# Saccharomyces cerevisiae CPR3 (Peptidyl-prolyl cis-trans isomerase C, mitochondrial) [P25719]

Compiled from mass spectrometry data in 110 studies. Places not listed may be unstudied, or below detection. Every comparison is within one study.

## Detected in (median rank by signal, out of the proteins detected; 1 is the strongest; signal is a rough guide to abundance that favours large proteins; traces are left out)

- colonies: no. 220 of 2500 (1 study)
- cultured cells: no. 380 of 2800 (91 studies, middle half 270 to 570)
- meiotic cells: no. 470 of 2600 (1 study)

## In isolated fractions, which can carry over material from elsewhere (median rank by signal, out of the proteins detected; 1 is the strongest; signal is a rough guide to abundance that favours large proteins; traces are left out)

- cultured cells, 3,000 g pellet: no. 66 of 3900 (1 study)
- cultured cells, mitochondria: no. 78 of 2600 (7 studies, 53 to 220)
- cultured cells, 1,000 g pellet: no. 99 of 3900 (1 study)
- cultured cells, vacuoles: no. 82 of 2000 (2 studies, 74 to 89)
- cultured cells, 6,000 g pellet: no. 180 of 4000 (1 study)
- cultured cells, nucleus: no. 310 of 3300 (1 study)
- cultured cells, soluble fraction: no. 290 of 2700 (3 studies, 230 to 400)
- cultured cells, cytosol: no. 320 of 2600 (1 study)
- cultured cells, 24,000 g pellet: no. 510 of 3400 (1 study)
- cultured cells, 12,000 g pellet: no. 580 of 3600 (1 study)
- cultured cells, chromatin: no. 880 of 4000 (1 study)

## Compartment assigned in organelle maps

- mitochondrion: yeast cells

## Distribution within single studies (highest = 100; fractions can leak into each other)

- fractions of cultured cells: whole 100, crude membranes 23, carbonate-washed membranes 19, ER membranes, Rtn1 immunoisolation 9
- fractions of cultured cells: 30 kDa filter retentate 100, 50 kDa filter retentate 63, 100 kDa filter retentate 31
- fractions of cultured cells: 3,000 g pellet 100, 1,000 g pellet 85, 6,000 g pellet 33, cytosol 13, down to 78,000 g pellet 4

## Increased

- nitrogen limitation (C/N 30) vs carbon limitation — Saccharomyces cerevisiae chemostat cultures at dilution rate 0.2 per hour — 1.5-fold (n=2)
- nitrogen limitation (C/N 50) vs carbon limitation — Saccharomyces cerevisiae chemostat cultures at dilution rate 0.2 per hour — 2.1-fold (n=2)
- tif51A-3 eIF5A mutant vs wild-type, both at 25°C — Saccharomyces cerevisiae BY4741 cells grown in YPD — 2-fold (n=3)
- desiccated and rehydrated soluble fraction vs total lysate — clarified lysate of Saccharomyces cerevisiae BY4742 cells from log-phase culture — 1.7-fold (n=3)
- prior heat shock vs no heat shock, 1 h glucose starvation — haploid Saccharomyces cerevisiae cells grown in SCD medium — 1.6-fold (n=4)

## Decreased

- 37 °C for 30 min then recovery at 25 °C vs 25 °C — soluble fraction of Saccharomyces cerevisiae cultures — 3-fold (n=3)
- 0.45 mM H2O2 (15 min) vs untreated, monosome fraction — sucrose gradient fractions of formaldehyde-crosslinked cytoplasmic extracts from Saccharomyces cerevisiae BY4741 cells — 5.4-fold (n=4)

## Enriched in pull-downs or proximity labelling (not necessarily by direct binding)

- Psd1-His vs untagged wild type — Psd1-His containing complexes from mitochondria of Saccharomyces cerevisiae — 5.7-fold (n=4)

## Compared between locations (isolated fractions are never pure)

- Elo3-isolated ER membranes vs whole cell lysate — Saccharomyces cerevisiae cells expressing Elo3 bait grown in SCD complete medium — 7.5-fold lower (n=3)
- Rtn1-isolated ER membranes vs whole cell lysate — Saccharomyces cerevisiae cells expressing Rtn1 bait grown in SCD complete medium — 4.3-fold lower (n=3)